OsJ_04681 (DUF255 domain-containing protein), Oryza sativa

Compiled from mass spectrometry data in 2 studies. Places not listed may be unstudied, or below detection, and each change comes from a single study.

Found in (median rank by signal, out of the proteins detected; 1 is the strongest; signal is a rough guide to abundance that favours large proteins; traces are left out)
* seed [rank 2500 of 6000 (1 study)]
* leaf [rank 4700 of 7700 (2 studies, 4600 to 4800)]

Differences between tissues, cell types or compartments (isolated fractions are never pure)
* Oryza sativa; seed vs leaf: 2.4-fold higher (n=3)